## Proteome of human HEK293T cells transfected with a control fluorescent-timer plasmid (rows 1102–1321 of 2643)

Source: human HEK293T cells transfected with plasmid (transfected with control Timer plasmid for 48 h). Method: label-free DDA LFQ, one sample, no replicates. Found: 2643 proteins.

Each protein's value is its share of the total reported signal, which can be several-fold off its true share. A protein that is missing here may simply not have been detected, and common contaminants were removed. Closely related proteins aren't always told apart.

Rank	Gene	Accession	Name	Share (%)
1102	NUP43	Q8NFH3	Nucleoporin Nup43	0.013
1103	PDCD4	Q53EL6	Programmed cell death protein 4	0.013
1104	TIAL1	Q01085	Nucleolysin TIAR	0.013
1105	LRRC59	Q96AG4	Leucine-rich repeat-containing protein 59	0.013
1106	PCBD1	P61457	Pterin-4-alpha-carbinolamine dehydratase	0.013
1107	UGP2	Q16851	UTP--glucose-1-phosphate uridylyltransferase	0.013
1108	DNAJC9	Q8WXX5	DnaJ homolog subfamily C member 9	0.013
1109	DKC1	O60832	H/ACA ribonucleoprotein complex subunit DKC1	0.013
1110	SNX1	Q13596	Sorting nexin-1	0.013
1111	SPR	P35270	Sepiapterin reductase	0.013
1112	PICALM	Q13492	Phosphatidylinositol-binding clathrin assembly protein	0.013
1113	CAB39	Q9Y376	Calcium-binding protein 39	0.013
1114	SRP72	O76094	Signal recognition particle subunit SRP72	0.013
1115	RBM26	Q5T8P6	RNA-binding protein 26	0.013
1116	SRSF10	O75494	Serine/arginine-rich splicing factor 10	0.013
1117	SCFD1	Q8WVM8	Sec1 family domain-containing protein 1	0.013
1118	AHCYL1	O43865	S-adenosylhomocysteine hydrolase-like protein 1	0.012
1119	CBX1	P83916	Chromobox protein homolog 1	0.012
1120	FKBP2	P26885	Peptidyl-prolyl cis-trans isomerase FKBP2	0.012
1121	YKT6	O15498	Synaptobrevin homolog YKT6	0.012
1122	UBQLN2	Q9UHD9	Ubiquilin-2	0.012
1123	RTN3	O95197	Reticulon-3	0.012
1124	TMA7	Q9Y2S6	Translation machinery-associated protein 7	0.012
1125	ZPR1	O75312	Zinc finger protein ZPR1	0.012
1126	SKIC8	Q9GZS3	Superkiller complex protein 8	0.012
1127	SYMPK	Q92797	Symplekin	0.012
1128	TYMS	P04818	Thymidylate synthase	0.012
1129	HMGB3	O15347	High mobility group protein B3	0.012
1130	VPS26A	O75436	Vacuolar protein sorting-associated protein 26A	0.012
1131	CFDP1	Q9UEE9	Craniofacial development protein 1	0.012
1132	ZRANB2	O95218	Zinc finger Ran-binding domain-containing protein 2	0.012
1133	GPHN	Q9NQX3	Gephyrin	0.012
1134	GPKOW	Q92917	G-patch domain and KOW motifs-containing protein	0.012
1135	PDE12	Q6L8Q7	2',5'-phosphodiesterase 12	0.012
1136	PACSIN2	Q9UNF0	Protein kinase C and casein kinase substrate in neurons protein 2	0.012
1137	PPP2R5D	Q14738	Serine/threonine-protein phosphatase 2A 56 kDa regulatory subunit delta isoform	0.012
1138	HDAC1	Q13547	Histone deacetylase 1	0.012
1139	CUL1	Q13616	Cullin-1	0.012
1140	MESD	Q14696	LRP chaperone MESD	0.012
1141	GALK1	P51570	Galactokinase	0.012
1142	ADD1	P35611	Alpha-adducin	0.012
1143	SNX5	Q9Y5X3	Sorting nexin-5	0.012
1144	CUL2	Q13617	Cullin-2	0.012
1145	ABCF1	Q8NE71	ATP-binding cassette sub-family F member 1	0.012
1146	SPART	Q8N0X7	Spartin	0.012
1147	LSM4	Q9Y4Z0	U6 snRNA-associated Sm-like protein LSm4	0.012
1148	COTL1	Q14019	Coactosin-like protein	0.012
1149	TSNAX	Q99598	Translin-associated protein X	0.012
1150	FBL	P22087	rRNA 2'-O-methyltransferase fibrillarin	0.012
1151	WDHD1	O75717	WD repeat and HMG-box DNA-binding protein 1	0.012
1152	PGM3	O95394	Phosphoacetylglucosamine mutase	0.012
1153	NCAPG	Q9BPX3	Condensin complex subunit 3	0.012
1154	ZW10	O43264	Centromere/kinetochore protein zw10 homolog	0.012
1155	HDAC2	Q92769	Histone deacetylase 2	0.012
1156	HLA-A	P04439	HLA class I histocompatibility antigen, A alpha chain	0.012
1157	LARS2	Q15031	Leucine--tRNA ligase, mitochondrial	0.012
1158	PSMB6	P28072	Proteasome subunit beta type-6	0.012
1159	GORASP2	Q9H8Y8	Golgi reassembly-stacking protein 2	0.012
1160	DCXR	Q7Z4W1	L-xylulose reductase	0.012
1161	CORO1B	Q9BR76	Coronin-1B	0.012
1162	EIF2A	Q9BY44	Eukaryotic translation initiation factor 2A	0.012
1163	AK1	P00568	Adenylate kinase isoenzyme 1	0.012
1164	SBDS	Q9Y3A5	Ribosome maturation protein SBDS	0.012
1165	MTR	Q99707	Methionine synthase	0.012
1166	RANBP3	Q9H6Z4	Ran-binding protein 3	0.012
1167	CRABP2	P29373	Cellular retinoic acid-binding protein 2	0.012
1168	PPP1CC	P36873	Serine/threonine-protein phosphatase PP1-gamma catalytic subunit	0.012
1169	NCBP1	Q09161	Nuclear cap-binding protein subunit 1	0.012
1170	SNRPD3	P62318	Small nuclear ribonucleoprotein Sm D3	0.012
1171	PNPO	Q9NVS9	Pyridoxine-5'-phosphate oxidase	0.012
1172	PEX19	P40855	Peroxisomal biogenesis factor 19	0.012
1173	PEPD	P12955	Xaa-Pro dipeptidase	0.011
1174	AGFG1	P52594	Arf-GAP domain and FG repeat-containing protein 1	0.011
1175	TUBG1/TUBG2	P23258	Tubulin gamma-1 chain	0.011
1176	ARL8B	Q9NVJ2	ADP-ribosylation factor-like protein 8B	0.011
1177	MCCC2	Q9HCC0	Methylcrotonoyl-CoA carboxylase beta chain, mitochondrial	0.011
1178	UBXN7	O94888	UBX domain-containing protein 7	0.011
1179	NLN	Q9BYT8	Neurolysin, mitochondrial	0.011
1180	AP2A1	O95782	AP-2 complex subunit alpha-1	0.011
1181	MOB1A	Q9H8S9	MOB kinase activator 1A	0.011
1182	RAB3GAP2	Q9H2M9	Rab3 GTPase-activating protein non-catalytic subunit	0.011
1183	UAP1	Q16222	UDP-N-acetylhexosamine pyrophosphorylase	0.011
1184	GNL1	P36915	Guanine nucleotide-binding protein-like 1	0.011
1185	SMS	P52788	Spermine synthase	0.011
1186	COMT	P21964	Catechol O-methyltransferase	0.011
1187	KPNA4	O00629	Importin subunit alpha-3	0.011
1188	ECHDC1	Q9NTX5	Ethylmalonyl-CoA decarboxylase	0.011
1189	RRM2	P31350	Ribonucleoside-diphosphate reductase subunit M2	0.011
1190	GTPBP1	O00178	GTP-binding protein 1	0.011
1191	CLPP	Q16740	ATP-dependent Clp protease proteolytic subunit, mitochondrial	0.011
1192	PABPN1/BCL2L2	Q86U42	Polyadenylate-binding protein 2	0.011
1193	EXOSC10	Q01780	Exosome complex component 10	0.011
1194	ARHGAP1	Q07960	Rho GTPase-activating protein 1	0.011
1195	GNE	Q9Y223	Bifunctional UDP-N-acetylglucosamine 2-epimerase/N-acetylmannosamine kinase	0.011
1196	ABHD14B	Q96IU4	Putative protein-lysine deacylase ABHD14B	0.011
1197	SNAP23	O00161	Synaptosomal-associated protein 23	0.011
1198	METTL3	Q86U44	N(6)-adenosine-methyltransferase catalytic subunit METTL3	0.011
1199	METAP2	P50579	Methionine aminopeptidase 2	0.011
1200	HEXA	P06865	Beta-hexosaminidase subunit alpha	0.011
1201	THOP1	P52888	Thimet oligopeptidase	0.011
1202	IPO8	O15397	Importin-8	0.011
1203	GOLGB1	Q14789	Golgin subfamily B member 1	0.011
1204	DNAJB11	Q9UBS4	DnaJ homolog subfamily B member 11	0.011
1205	TACO1	Q9BSH4	Translational activator of cytochrome c oxidase 1	0.011
1206	ENO2	P09104	Gamma-enolase	0.011
1207	UBE2S	Q16763	Ubiquitin-conjugating enzyme E2 S	0.011
1208	HEBP2	Q9Y5Z4	Heme-binding protein 2	0.011
1209	CRYZ	Q08257	Quinone oxidoreductase	0.011
1210	POLD1	P28340	DNA polymerase delta catalytic subunit	0.011
1211	TSFM	P43897	Elongation factor Ts, mitochondrial	0.011
1212	PELP1	Q8IZL8	Proline-, glutamic acid- and leucine-rich protein 1	0.011
1213	RPN2	P04844	Dolichyl-diphosphooligosaccharide--protein glycosyltransferase subunit 2	0.011
1214	RAB6A	P20340	Ras-related protein Rab-6A	0.011
1215	RBM3	P98179	RNA-binding protein 3	0.011
1216	PPP4R2	Q9NY27	Serine/threonine-protein phosphatase 4 regulatory subunit 2	0.011
1217	ACIN1	Q9UKV3	Apoptotic chromatin condensation inducer in the nucleus	0.011
1218	TWF2	Q6IBS0	Twinfilin-2	0.011
1219	ACTR1B	P42025	Beta-centractin	0.011
1220	STAU1	O95793	Double-stranded RNA-binding protein Staufen homolog 1	0.011
1221	KYAT3	Q6YP21	Kynurenine--oxoglutarate transaminase 3	0.011
1222	RPRD1B	Q9NQG5	Regulation of nuclear pre-mRNA domain-containing protein 1B	0.011
1223	ADPRS	Q9NX46	ADP-ribosylhydrolase ARH3	0.011
1224	ILKAP	Q9H0C8	Integrin-linked kinase-associated serine/threonine phosphatase 2C	0.011
1225	SCAMP3	O14828	Secretory carrier-associated membrane protein 3	0.011
1226	CAPN1	P07384	Calpain-1 catalytic subunit	0.011
1227	HIBADH	P31937	3-hydroxyisobutyrate dehydrogenase, mitochondrial	0.011
1228	NTMT1	Q9BV86	N-terminal Xaa-Pro-Lys N-methyltransferase 1	0.011
1229	LIG1	P18858	DNA ligase 1	0.011
1230	RAB21	Q9UL25	Ras-related protein Rab-21	0.011
1231	PPP1R2/PPP1R2B	P41236	Protein phosphatase inhibitor 2	0.01
1232	CTH	P32929	Cystathionine gamma-lyase	0.01
1233	CAPN2	P17655	Calpain-2 catalytic subunit	0.01
1234	CHMP5	Q9NZZ3	Charged multivesicular body protein 5	0.01
1235	TACC3	Q9Y6A5	Transforming acidic coiled-coil-containing protein 3	0.01
1236	ECH1	Q13011	Delta(3,5)-Delta(2,4)-dienoyl-CoA isomerase, mitochondrial	0.01
1237	SEC23B	Q15437	Protein transport protein Sec23B	0.01
1238	TRAPPC3	O43617	Trafficking protein particle complex subunit 3	0.01
1239	PDXK	O00764	Pyridoxal kinase	0.01
1240	MMUT	P22033	Methylmalonyl-CoA mutase, mitochondrial	0.01
1241	PPP1R7	Q15435	Protein phosphatase 1 regulatory subunit 7	0.01
1242	PES1	O00541	Pescadillo homolog	0.01
1243	HAGH	Q16775	Hydroxyacylglutathione hydrolase, mitochondrial	0.01
1244	RALA	P11233	Ras-related protein Ral-A	0.01
1245	ALDOC	P09972	Fructose-bisphosphate aldolase C	0.01
1246	SNRPB/SNRPN	P14678	Small nuclear ribonucleoprotein-associated proteins B and B'	0.01
1247	GINS3	Q9BRX5	DNA replication complex GINS protein PSF3	0.01
1248	POLR2B	P30876	DNA-directed RNA polymerase II subunit RPB2	0.01
1249	ADK	P55263	Adenosine kinase	0.01
1250	SEPHS1	P49903	Selenide, water dikinase 1	0.01
1251	UCK2	Q9BZX2	Uridine-cytidine kinase 2	0.01
1252	ZC3H14	Q6PJT7	Zinc finger CCCH domain-containing protein 14	0.01
1253	TNPO3	Q9Y5L0	Transportin-3	0.01
1254	GET3	O43681	ATPase GET3	0.01
1255	GIPC1	O14908	PDZ domain-containing protein GIPC1	0.01
1256	FAF1	Q9UNN5	FAS-associated factor 1	0.01
1257	GIGYF2	Q6Y7W6	GRB10-interacting GYF protein 2	0.01
1258	UBE2C	O00762	Ubiquitin-conjugating enzyme E2 C	0.01
1259	TTC4	O95801	Tetratricopeptide repeat protein 4	0.01
1260	ACOT1/ACOT2	Q86TX2	Acyl-coenzyme A thioesterase 1	0.0099
1261	ADAR	P55265	Double-stranded RNA-specific adenosine deaminase	0.0099
1262	PLCG1	P19174	1-phosphatidylinositol 4,5-bisphosphate phosphodiesterase gamma-1	0.0099
1263	ZNF207	O43670	BUB3-interacting and GLEBS motif-containing protein ZNF207	0.0099
1264	CHERP	Q8IWX8	Calcium homeostasis endoplasmic reticulum protein	0.0099
1265	RIC8A	Q9NPQ8	Chaperone Ric-8A	0.0099
1266	DDAH1	O94760	N(G),N(G)-dimethylarginine dimethylaminohydrolase 1	0.0099
1267	LUC7L3	O95232	Luc7-like protein 3	0.0099
1268	QRICH1	Q2TAL8	Transcriptional regulator QRICH1	0.0099
1269	TXN2	Q99757	Thioredoxin, mitochondrial	0.0099
1270	GBF1	Q92538	Golgi-specific brefeldin A-resistance guanine nucleotide exchange factor 1	0.0098
1271	SNRPB2	P08579	U2 small nuclear ribonucleoprotein B''	0.0098
1272	UBA5	Q9GZZ9	Ubiquitin-like modifier-activating enzyme 5	0.0098
1273	SRP68	Q9UHB9	Signal recognition particle subunit SRP68	0.0098
1274	PEF1	Q9UBV8	Peflin	0.0098
1275	CORO7	P57737	Coronin-7	0.0097
1276	TCERG1	O14776	Transcription elongation regulator 1	0.0097
1277	TMED9	Q9BVK6	Transmembrane emp24 domain-containing protein 9	0.0097
1278	MIA3	Q5JRA6	Transport and Golgi organization protein 1 homolog	0.0096
1279	MAGOHB	Q96A72	Protein mago nashi homolog 2	0.0096
1280	PLPBP	O94903	Pyridoxal phosphate homeostasis protein	0.0095
1281	MYCBP	Q99417	c-Myc-binding protein	0.0095
1282	CDK6	Q00534	Cyclin-dependent kinase 6	0.0095
1283	SRPK1	Q96SB4	SRSF protein kinase 1	0.0095
1284	GCLM	P48507	Glutamate--cysteine ligase regulatory subunit	0.0095
1285	CIRBP	Q14011	Cold-inducible RNA-binding protein	0.0095
1286	GCN1	Q92616	Stalled ribosome sensor GCN1	0.0094
1287	COPS6	Q7L5N1	COP9 signalosome complex subunit 6	0.0094
1288	CBFB	Q13951	Core-binding factor subunit beta	0.0094
1289	HEXB	P07686	Beta-hexosaminidase subunit beta	0.0094
1290	COPG2	Q9UBF2	Coatomer subunit gamma-2	0.0094
1291	EXOSC4	Q9NPD3	Exosome complex component RRP41	0.0094
1292	MIX23	Q4VC31	Protein MIX23	0.0094
1293	LZIC	Q8WZA0	Protein LZIC	0.0094
1294	PPM1F	P49593	Protein phosphatase 1F	0.0094
1295	LUC7L	Q9NQ29	Putative RNA-binding protein Luc7-like 1	0.0094
1296	AARS2	Q5JTZ9	Alanine--tRNA ligase, mitochondrial	0.0093
1297	PIR	O00625	Pirin	0.0093
1298	PTRHD1	Q6GMV3	Putative peptidyl-tRNA hydrolase PTRHD1	0.0093
1299	IMPDH1	P20839	Inosine-5'-monophosphate dehydrogenase 1	0.0093
1300	COPS7B	Q9H9Q2	COP9 signalosome complex subunit 7b	0.0093
1301	POGLUT3	Q7Z4H8	Protein O-glucosyltransferase 3	0.0093
1302	PITHD1	Q9GZP4	PITH domain-containing protein 1	0.0092
1303	PTPA	Q15257	Serine/threonine-protein phosphatase 2A activator	0.0092
1304	CIAO2B	Q9Y3D0	Cytosolic iron-sulfur assembly component 2B	0.0092
1305	ARF5	P84085	ADP-ribosylation factor 5	0.0092
1306	UGDH	O60701	UDP-glucose 6-dehydrogenase	0.0092
1307	RBM10	P98175	RNA-binding protein 10	0.0092
1308	ATP6V1E1	P36543	V-type proton ATPase subunit E 1	0.0092
1309	FTO	Q9C0B1	Alpha-ketoglutarate-dependent dioxygenase FTO	0.0092
1310	SEC22B	O75396	Vesicle-trafficking protein SEC22b	0.0091
1311	ITGB1	P05556	Integrin beta-1	0.0091
1312	ATP2B4	P23634	Plasma membrane calcium-transporting ATPase 4	0.0091
1313	CPNE1	Q99829	Copine-1	0.0091
1314	NAA25	Q14CX7	N-alpha-acetyltransferase 25, NatB auxiliary subunit	0.0091
1315	OGFOD1	Q8N543	Prolyl 3-hydroxylase OGFOD1	0.0091
1316	SCAMP1	O15126	Secretory carrier-associated membrane protein 1	0.0091
1317	IFT27	Q9BW83	Intraflagellar transport protein 27 homolog	0.009
1318	SMU1	Q2TAY7	WD40 repeat-containing protein SMU1	0.009
1319	CLPB	Q9H078	Mitochondrial disaggregase	0.009
1320	MRPS22	P82650	Small ribosomal subunit protein mS22	0.009
1321	PSME2	Q9UL46	Proteasome activator complex subunit 2	0.009